IFI44L – Interferon-induced protein 44-like, Homo sapiens

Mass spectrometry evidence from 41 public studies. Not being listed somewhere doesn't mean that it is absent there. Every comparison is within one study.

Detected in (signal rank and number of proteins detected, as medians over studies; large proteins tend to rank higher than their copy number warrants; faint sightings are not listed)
* breast tumor; no. 900 of 4100 (3 studies, 500 to 4000)
* tumor pericytes; no. 1500 of 5600 (1 study)
* CD8+ T cells; no. 1200 of 2900 (1 study)
* pericytes; no. 1900 of 6500 (1 study)
* DKFZ-BT40 cells; no. 2000 of 5600 (1 study)
* MCF7-TR cells; no. 1600 of 3100 (1 study)
* pericytes (Homo sapiens with Severe acute respiratory syndrome coronavirus 2); no. 2300 of 6500 (1 study)
* BT40 cells; no. 2000 of 4600 (1 study)
* pericytes (Homo sapiens with Human immunodeficiency virus 1 with Severe acute respiratory syndrome coronavirus 2); no. 2400 of 6500 (1 study)
* pancreatic islets; no. 2600 of 6900 (1 study)
* KURAMOCHI cells; no. 2300 of 5100 (1 study)
* THP-1 cells (Homo sapiens with Mycobacterium marinum); no. 1800 of 3100 (1 study)
* lymphoblastoid cells; no. 2000 of 3600 (2 studies, 1600 to 2400)
* macrophages; no. 2100 of 3900 (1 study)
* H1944 cells; no. 1800 of 2700 (1 study)
* OCI-AML3 cells; no. 2700 of 4300 (1 study)
* mesenchymal stem cells; no. 3500 of 6800 (1 study)
* monocyte-derived macrophages; no. 3300 of 5800 (1 study)
* ovarian tumor; no. 4200 of 8900 (1 study)
* blood outgrowth endothelial cells; no. 4100 of 8300 (1 study)
* HUVEC; no. 3800 of 6000 (1 study)
* MDA-MB-468 cells; no. 4000 of 6700 (1 study)
* cardiac endothelial cells; no. 4800 of 8400 (1 study)
* Calu-3 cells (Homo sapiens with Severe acute respiratory syndrome coronavirus 2); no. 4600 of 7500 (2 studies, 4100 to 5000)
* umbilical vein endothelial cells; no. 4300 of 6500 (1 study)
* kidney endothelial cells; no. 4900 of 8500 (1 study)
* liver endothelial cells; no. 5000 of 8400 (1 study)
* aortic endothelial cells; no. 5400 of 8600 (1 study)
* CD4+ T cells; no. 5100 of 7700 (1 study)
* head and neck squamous cell carcinoma tumor; no. 5800 of 9200 (1 study)
* brain endothelial cells; no. 5600 of 8500 (1 study)
* OCI-Ly1 cells; no. 5500 of 7900 (1 study)

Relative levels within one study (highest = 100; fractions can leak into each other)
* HCC70 cells 100, HCC1187 cells 43, BT-549 cells 28, HCC1937 cells 23, down to LCC2 cells 14

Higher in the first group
* TGS1 knockdown vs control shRNA, in human acute myeloid leukaemia cells: 3.1× (n=3)
* EBV infection (2 days) vs uninfected, in primary B cells isolated from human peripheral blood and cultured: 5.6× (n=3)
* EBV infection (4 days) vs uninfected, in primary B cells isolated from human peripheral blood and cultured: 10× (n=3)
* EBV infection (7 days) vs uninfected, in primary B cells isolated from human peripheral blood and cultured: 11× (n=3)
* EBV infection (14 days) vs uninfected, in primary B cells isolated from human peripheral blood and cultured: 14× (n=3)
* EBV infection (28 days) vs uninfected, in primary B cells isolated from human peripheral blood and cultured: 12× (n=3)
* ancestral SARS-CoV-2 (3 days) vs UV-inactivated ancestral virus, in human Calu-3 lung adenocarcinoma cells: 3.7× (n=3)
* ancestral SARS-CoV-2 (3 days) vs not infected, in human Calu-3 lung adenocarcinoma cells: 3.8× (n=3)
* alpha variant SARS-CoV-2 (3 days) vs not infected, in human Calu-3 lung adenocarcinoma cells: 3.4× (n=3)
* ancestral SARS-CoV-2 (7 days) vs UV-inactivated ancestral virus, in human Calu-3 lung adenocarcinoma cells: 4.1× (n=3); this study has 2 more such comparisons
* 100 U interferon-beta vs vehicle at time point 7, in primary human CD4 T cells: quantified only in 100U t7 (n=4)
* 1000 U interferon-beta vs vehicle at time point 7, in primary human CD4 T cells: quantified only in 1000U t7 (n=4)
* DRESS vs healthy skin, in pan-cytokeratin-positive keratinocytes laser-microdissected from FFPE skin biopsies of people: quantified only in DRESS (n=5)
* toxic epidermal necrolysis vs healthy skin, in pan-cytokeratin-positive keratinocytes laser-microdissected from FFPE skin biopsies of people: quantified only in TEN (n=5)
* passage 0 vs day 17 of differentiation, in human induced pluripotent stem cells differentiated into keratinocytes in culture: 11× (n=5)
* M1 polarization (LPS + IFN-gamma) vs M2 polarization (IL-4 + IL-13), in in vitro polarized macrophages derived from blood monocytes of healthy donors: 11× (n=3)
* IFN-γ (24 h) vs no IFN-γ, both with negative control siRNA, in human NCI-H1944 lung adenocarcinoma cells: 1.7× (n=3)
* IFN-γ (48 h) vs no IFN-γ, both with negative control siRNA, in human NCI-H1944 lung adenocarcinoma cells: 2× (n=3)
* IFN-γ (24 h) vs no IFN-γ, both with PTP4A1 siRNA, in human NCI-H1944 lung adenocarcinoma cells: 2.1× (n=3)
* IFN-γ (48 h) vs no IFN-γ, both with PTP4A1 siRNA, in human NCI-H1944 lung adenocarcinoma cells: 2.4× (n=3)
* HPV8 E7 expression vs empty vector, in human N/TERT keratinocytes grown on fibronectin-coated dishes for 96 h: 12× (n=6)
* EZH2 inhibitor vs DMSO, in human OCI-Ly8 diffuse large B cell lymphoma cells: 3.5× (n=4)
* DOT1L inhibitor plus EZH2 inhibitor vs DMSO, in human OCI-Ly8 diffuse large B cell lymphoma cells: 5.1× (n=4)

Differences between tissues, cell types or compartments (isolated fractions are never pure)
* HUVECs vs iPSCs, in Homo sapiens: quantified only in HUVEC (n=3)
* KURAMOCHI vs OVSAHO cells, in Homo sapiens: quantified only in KURAMOCHI (n=6)
* KURAMOCHI vs NIHOVCAR3 cells, in Homo sapiens: quantified only in KURAMOCHI (n=6)

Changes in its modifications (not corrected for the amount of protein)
* K248 GlyGly(K) remnant of ubiquitin and ISG15 conjugation (Q53G44): ISG15 knockdown vs control, in lipid droplets isolated from oleic acid-treated, Mycobacterium tuberculosis-infected human THP-1 macrophages: 2× lower (n=3)